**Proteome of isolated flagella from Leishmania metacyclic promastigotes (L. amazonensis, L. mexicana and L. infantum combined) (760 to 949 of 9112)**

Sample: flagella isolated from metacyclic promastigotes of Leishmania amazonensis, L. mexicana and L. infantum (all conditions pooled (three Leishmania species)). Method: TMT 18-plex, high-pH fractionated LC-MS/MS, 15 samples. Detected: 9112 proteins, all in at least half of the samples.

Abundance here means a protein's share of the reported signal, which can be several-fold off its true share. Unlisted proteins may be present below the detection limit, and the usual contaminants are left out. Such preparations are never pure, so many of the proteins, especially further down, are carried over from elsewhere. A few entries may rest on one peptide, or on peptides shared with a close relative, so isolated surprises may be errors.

rank	gene	protein id	name	amount (%)
760	LMXM_17_0600	E9AR29	Putative P-type ATPase	0.03
761	LMXM_36_6730	E9AUA8	EF-hand domain-containing protein	0.03
762	LMXM_21_0220	E9AUY9	Calmodulin-like protein	0.03
763	LMXM_24_0140	E9AWK3	Ankyrin/TPR repeat protein	0.03
764	LMXM_08_1120	E9AMI2	EF-hand domain-containing protein	0.03
765	LdCL_360027000	A0A3Q8IJA5	Chaperonin HSP60, mitochondrial	0.03
766	LMXM_33_0110	E9B4H8	adenylate kinase	0.03
767	LMXM_13_1680	E9APJ2	Pyrroline-5-carboxylate reductase	0.03
768	LINJ_10_1120	A4HUL5	CH-like domain-containing protein	0.03
769	LMXM_33_4310	E9B5M6	Coatomer subunit alpha	0.03
770	LMXM_33_0410	E9B4K9	Dynein heavy chain	0.03
771	LMXM_18_0700	E9ARK4	Serine/threonine-protein phosphatase 4 regulatory subunit 1	0.03
772	LMXM_15_1380	E9AQD3	Putative nucleolar RNA binding protein	0.03
773	LMXM_09_0780	E9AMS9	Cilia- and flagella-associated protein 299	0.03
774	LMXM_11_0940	E9ANN8	K Homology domain-containing protein	0.03
775	LMXM_07_0870	E9ALA4	Splicing factor ptsr1-like protein	0.03
776	GH5_00134	A0A836HRQ6	Fructose-bisphosphate aldolase	0.03
777	LMXM_13_0130	E9AP47	Kinesin-like protein	0.03
778	LINJ_09_0230	A4HTT9	Cilia-and flagella-associated protein 96	0.03
779	LMXM_21_0530	E9AV20	Tetratricopeptide repeat protein	0.03
780	CGC20_30980	A0A504X402	Kinesin motor domain family protein	0.03
781	LtaPh_3204200	A0A640KV33	Proteasome regulatory non-ATP-ase subunit 8, putative	0.03
782	LMXM_27_2170	E9AZC3	Uncharacterized protein	0.03
783	LMXM_07_0650	E9AL78	Calcium-transporting ATPase	0.03
784	LMXM_28_1820	E9B001	Replication protein A subunit	0.03
785	LMXM_24_0761	E9AWR7	Malic enzyme	0.03
786	LINJ_29_0090	A4I446	Putative ras-like small GTPases	0.03
787	CGC20_15725	A0A3S5H5A3	Tetratricopeptide repeat family protein	0.029
788	CGC21_32165	A0A504WWX8	Protein kinase domain family protein	0.029
789	LMXM_27_1950	E9AZ99	Uncharacterized protein	0.029
790	LMXM_04_0010	E9AJY3	Calcium-transporting ATPase	0.029
791	LINJ_26_2340	A4I2G0	Uncharacterized protein	0.029
792	LMXM_34_3700	E9B6P8	Putative Gim5A protein (Glycosomal membrane protein)	0.029
793	LINF_270006800	A0A6L0XH68	Proteasome_alpha_7_subunit_-_putative	0.029
794	LMXM_34_3840	E9B6R2	Proteasome subunit beta	0.029
795	LMXM_11_0490	E9ANJ5	Tetratricopeptide repeat (TPR) protein	0.029
796	LMXM_36_6750	E9AUB0	Prolyl endopeptidase	0.029
797	LINF_140016300	A0A6L0X084	Hypothetical_protein_-_conserved	0.029
798	LMXM_26_1450	E9AYC4	C2 domain-containing protein	0.029
799	PUF6	Q4Q475	Putative pumilio protein 6	0.029
800	LMXM_31_0270	E9B2E8	Uncharacterized protein	0.029
801	LINJ_19_0040	A0A381MG06	Histone H2B	0.029
802	LINJ_33_1230	A4I8Y2	Uncharacterized protein	0.029
803	LMXM_16_1420	E9AQV4	Uncharacterized protein	0.029
804	CGC20_36355	A0A3Q8I9A9	Dual specificity phosphatase, catalytic domain family protein	0.029
805	LMXM_33_0190	E9B4I7	DUF1935 domain-containing protein	0.029
806	LMXM_29_0630	E9B0I8	histidine--tRNA ligase	0.029
807	LMXM_14_1320	E9APY0	Serine hydroxymethyltransferase	0.029
808	LMXM_12_0700	E9ANZ7	Uncharacterized protein	0.029
809	LMXM_23_0640	E9AW79	Uncharacterized protein	0.029
810	LMXM_34_2740	E9B6F3	galactokinase	0.029
811	LINJ_26_0590	A4I1Z4	Putative 10 kDa heat shock protein	0.029
812	RAC-B2	A4HX85	adenylate cyclase	0.029
813	LINF_320009800	A0A6L0XN39	Leucine_Rich_repeat_-_putative	0.029
814	LMXM_06_0120	E9AKP0	Peptidyl-prolyl cis-trans isomerase	0.029
815	LMXM_33_4070	E9B5K2	IC97/Casc1 N-terminal domain-containing protein	0.029
816	LMXM_25_0540	E9AXD1	Scd6-like Sm domain-containing protein	0.029
817	LINF_210012000	A0A6L0XHY4	phosphoglucomutase (alpha-D-glucose-1,6-bisphosphate-dependent)	0.029
818	LmxM_15_0440a_1	E8NHP1	WGS CADB00000000 data, contig 73	0.029
819	LMXM_22_0770	E9AVR1	Putative NADH-cytochrome b5 reductase	0.029
820	LMXM_27_1870	E9AZ89	Putative trypanothione synthetase	0.029
821	LMXM_23_0550	E9AW70	Ubiquitin-like 1-activating enzyme E1A	0.029
822	LdCL_290031800	A0A3Q8IFI6	60S ribosomal protein L13, putative	0.029
823	LINF_170015000	A0A6L0X2L1	Kinesin-like protein	0.029
824	LMXM_14_0350	E9APM8	Putative threonine synthase	0.029
825	LINF_260013100	A0A6L0XS37	Glutathione peroxidase	0.029
826	LINJ_28_0730	A4I3E3	Serine/threonine-protein phosphatase	0.029
827	A0A0R6YBG3	A0A0R6YBG3	argininosuccinate synthase	0.029
828	CGC20_27965	A0A3S7XBB2	Eukaryotic translation initiation factor 3 subunit I	0.028
829	LMXM_26_1710	E9AYF0	Putative cytochrome c oxidase subunit V	0.028
830	LMXM_23_0380	E9AW42	ABC transporter-like protein	0.028
831	LMXM_33_2090	E9B4Z4	mitogen-activated protein kinase kinase	0.028
832	CGC21_21520	A0A504X8J6	HECT-domain (Ubiquitin-transferase) family protein	0.028
833	F5A557	F5A557	Multifunctional fusion protein	0.028
834	LMXM_34_3370	E9B6L6	Helicase-associated domain-containing protein	0.028
835	LMXM_36_3330	E9ATB2	Flagella associated protein	0.028
836	LMXM_23_1690	E9AWG6	Adenylate kinase	0.028
837	LDHU3_18.1070	A0A6J8FD44	Hypothetical_protein_conserved	0.028
838	LMXM_32_2740	E9B4B4	Eukaryotic translation initiation factor 5B	0.028
839	LINF_100007100	A0A6L0WKD9	Mitogen-activated_protein_kinase_10_-_putative	0.028
840	LMXM_34_2770	E9B6F6	Uncharacterized protein	0.028
841	LINJ_07_0460	A4HT48	Leucine-rich repeat-containing protein 51	0.028
842	LMXM_19_1400	E9AS94	Regulator of microtubule dynamics protein 1	0.028
843	LMXM_31_1210	E9B2P6	Pentacotripeptide-repeat region of PRORP domain-containing protein	0.028
844	LMXM_34_3100	E9B6I9	Probable eukaryotic initiation factor 4A	0.028
845	LMXM_11_1030	E9ANP7	Uncharacterized protein	0.028
846	LMXM_22_1370	E9AVW9	Intraflagellar transport protein-like protein	0.028
847	CGC21_2045	A0A504XI18	peptidylprolyl isomerase	0.028
848	LMXM_36_3910	E9ATH3	Adenosylhomocysteinase	0.028
849	LMXM_19_1040	E9AS55	phenylalanine--tRNA ligase	0.028
850	LMXM_15_0275	E9AQ29	Ribonucleoprotein p18, mitochondrial,putative	0.028
851	LINJ_36_6990	E9AI00	Uncharacterized protein	0.027
852	LINF_360072700	A0A6L0XSX4	Chaperone_protein_DNAj_-_putative	0.027
853	LINF_240016400	A0A6L0XEG4	Hypothetical_protein_-_conserved	0.027
854	LMXM_29_0120	E9B0D7	Alkylglycerone-phosphate synthase	0.027
855	LMXM_33_3040	E9B593	C-CAP/cofactor C-like domain-containing protein	0.027
856	LMJF_15_1450	Q4QF35	Proliferating cell nuclear antigen	0.027
857	TRYR	A4HSF7	Trypanothione reductase	0.027
858	LMXM_28_2555	E9B078	Putative 40S ribosomal protein S17	0.027
859	LMXM_29_0100	E9B0D5	Guanine nucleotide-binding protein subunit beta-like protein	0.027
860	LMXM_34_1480	E9B627	Arginase	0.027
861	LMXM_23_1580	E9AWJ0	Nucleoside 2-deoxyribosyltransferase	0.027
862	LMXM_18_1630	E9ARU8	Uncharacterized protein	0.027
863	LMXM_03_0770	E9AJW0	Ubiquitin-like domain-containing protein	0.027
864	LDHU3_06.0420	A0A6J8F5K6	NAD(P)-dependent_steroid_dehydrogenase_protein_pu tative/GeneDB:LmjF.06.0350	0.027
865	LMXM_13_0460	E9AP70	C2 domain-containing protein	0.027
866	LMXM_20_1280	E9AUR8	Putative calpain-like cysteine peptidase	0.027
867	CGC20_26085	A0A504XMU4	PH domain-containing protein	0.027
868	LMXM_26_2320	E9AYL3	Uncharacterized protein	0.027
869	LMXM_11_0740	E9ANL9	Uncharacterized protein	0.027
870	CGC21_32770	A0A504XDS8	Translin-associated factor X-interacting protein 1 N-terminal domain-containing protein	0.027
871	LMXM_34_0610	E9B5U2	Uncharacterized protein	0.027
872	LMXM_24_1980	E9AX44	STOP axonemal protein	0.027
873	LDHU3_27.0790	A0A6J8FFY2	Hypothetical_protein_conserved	0.027
874	LMXM_13_0920	E9APB6	Axonemal dynein light chain	0.027
875	LINF_360013000	A0A6L0XT41	Zinc_finger_protein_family_member_-_putative	0.027
876	LINJ_36_2380	A4IDJ9	Putative developmentally regulated GTP-binding protein 1	0.027
877	LMXM_24_1500	E9AWZ6	IgE-dependent histamine-releasing factor,putative	0.027
878	LMXM_07_1120	E9ALD1	Proteasome regulatory non-ATP-ase subunit,putative	0.027
879	LMXM_25_1120	E9AXJ1	Aldehyde dehydrogenase, mitochondrial	0.027
880	LMXM_17_0640	E9AR41	Vacuolar import/degradation Vid27 C-terminal domain-containing protein	0.027
881	LMXM_30_1640	E9B1W4	Thiolase protein-like protein	0.027
882	LMXM_21_1440	E9AVC8	Cytochrome b5 domain-containing protein 1	0.027
883	LDBPK_241720	A0A3Q8ICZ4	Hypothetical_protein_conserved	0.027
884	LINF_360065600	A0A6L0XXV1	Adenylyl_cyclase-associated_protein_-_putative	0.027
885	CGC20_2185	A0A3Q8IFA3	JAB1/Mov34/MPN/PAD-1 ubiquitin protease family protein	0.026
886	LINJ_25_1850	A4I1M5	Putative 3-oxo-5-alpha-steroid 4-dehydrogenase	0.026
887	LMXM_01_0470	E9AJD4	Putative fatty acyl CoA syntetase 1	0.026
888	LMXM_13_1360	E9APG0	Uncharacterized protein	0.026
889	LINF_200011000	A0A6L0XE13	CTP synthase	0.026
890	LMXM_23_1450	E9AWH7	Cilia- and flagella-associated protein 53	0.026
891	LMXM_31_0420	E9B2G3	MORN repeat-containing protein 3	0.026
892	LMXM_07_0805	E9AL97	Phosphoacetylglucosamine mutase	0.026
893	LINJ_36_1100	A4ICN0	Uncharacterized protein	0.026
894	LMXM_15_1440	E9AQD9	glutamine--tRNA ligase	0.026
895	LMXM_05_0920	E9AKJ8	Putative paraflagellar rod protein	0.026
896	LMXM_30_0720	E9B1M3	Nodulin-like domain-containing protein	0.026
897	LMXM_08_29_1000	E9ALX2	Uncharacterized protein	0.026
898	ABCE1	Q4QCE4	Putative ATP-binding cassette protein subfamily E,member 1	0.026
899	CGC20_24385	A0A3S5H5H8	Hypothetical_protein_conserved	0.026
900	CGC20_25890	A0A504XSX5	Hypothetical_protein_conserved	0.026
901	CGC21_31650	A0A504X252	Putative integral membrane protein	0.026
902	LINJ_27_1140	A4I2S5	Serine-threonine kinase receptor-associated protein	0.026
903	CGC21_2735	A0A504XV36	Spermidine synthase	0.026
904	LMXM_29_2980	E9B170	Glyceraldehyde-3-phosphate dehydrogenase	0.026
905	LMXM_34_1220	E9B601	Putative short chain dehydrogenase	0.026
906	LMXM_31_2010	E9B2Y1	Putative calpain-like cysteine peptidase	0.026
907	LMXM_01_0620	E9AJE9	EF-hand domain-containing protein	0.026
908	LmxM_32_3070a_1	E8NHN7	WGS CADB00000000 data, contig 72	0.026
909	LMXM_29_2040	E9B0X6	Putative calpain-like cysteine peptidase	0.026
910	LDHU3_33.0440	A0A6J8FKN4	ATP-binding_cassette_sub-family_F_member_1_putati ve/GeneDB:LmjF.33.0310	0.026
911	LMXM_13_0780	E9APA2	Protein kinase domain-containing protein	0.026
912	LINJ_23_0410	A4I076	Putative NADP-dependent alcohol dehydrogenase	0.026
913	LMXM_20_0270	E9AUG8	Enkurin domain-containing protein	0.026
914	CGC21_3080	E9BDS9	UTP--glucose-1-phosphate uridylyltransferase	0.026
915	LINJ_32_0420	A4I7K5	Uncharacterized protein	0.026
916	LMXM_33_2580	E9B549	DNA/RNA-binding protein Alba-like domain-containing protein	0.026
917	LINF_040012000	A0A6L0WI61	Axonemal_dynein_light_chain_-_putative	0.026
918	LMJF_15_0200	Q4QFG2	Putative 60S ribosomal protein L13a	0.026
919	LMXM_18_0280	E9ARG5	Uncharacterized protein	0.026
920	LINJ_36_1510	A4IDB4	Uncharacterized protein	0.026
921	CGC21_15040	A0A504XMC8	Uncharacterized protein	0.026
922	LdCL_260028300	A0A3Q8IG16	Sperm-tail PG-rich repeat family protein	0.026
923	LMXM_15_1010	E9AQA0	NAD-specific glutamate dehydrogenase	0.026
924	LMXM_11_0630	E9ANK8	Putative aminopeptidase (Metallo-peptidase, clan mf, family m17)	0.026
925	CGC20_20575	A0A504XGA5	Ubiquitin carboxyl-terminal hydrolase family protein	0.026
926	CGC20_15960	A0A504XD60	Kinesin motor domain family protein	0.026
927	LMXM_16_0540	E9AQL2	aspartate carbamoyltransferase	0.026
928	LMXM_05_0640	E9AKH0	Ankyrin repeat protein	0.026
929	LMXM_36_5100	E9ATU4	Uncharacterized protein	0.026
930	CGC20_30455	A0A504XZ54	DNA topoisomerase 2	0.026
931	LMXM_19_0140	E9ARW5	Protein kinase	0.026
932	LINJ_28_1830	A4I3P8	Uncharacterized protein	0.025
933	LMXM_36_3850	E9ATG7	Snf7-like protein	0.025
934	LMXM_25_1350	E9AXL4	Abnormal spindle-like microcephaly-associated protein ASH domain-containing protein	0.025
935	LINF_180021900	A0A6L0XDA5	Hypothetical_protein_-_conserved	0.025
936	LMXM_34_3560	E9B6N5	CRAL-TRIO domain-containing protein	0.025
937	CGC20_5075	A0A504XXR5	Ring finger domain family protein	0.025
938	LINJ_25_1680	A4I1K8	Uncharacterized protein	0.025
939	LDHU3_30.4610	A0A6J8FL24	Peroxin-7	0.025
940	LMXM_31_0020	E9B2C2	Nuclear segregation protein	0.025
941	CGC20_30175	A0A504XZI0	CRAL/TRIO domain family protein	0.025
942	LMXM_07_0320	E9AL42	Uncharacterized protein	0.025
943	LtaPh_2520800	A0A640KLM9	Ribosomal protein L1a, putative	0.025
944	LMXM_23_0690	E9AW84	propanoyl-CoA C-acyltransferase	0.025
945	D0VX00	D0VX00	coproporphyrinogen oxidase	0.025
946	LMXM_08_29_2440	E9ALI0	Phosphodiesterase	0.025
947	LMXM_29_0080	E9B0D3	Putative mitotic cyclin	0.025
948	LMXM_09_1010	E9AMV3	Uncharacterized protein	0.025
949	LMXM_12_0660	E9ANZ3	Serine/threonine-protein phosphatase	0.025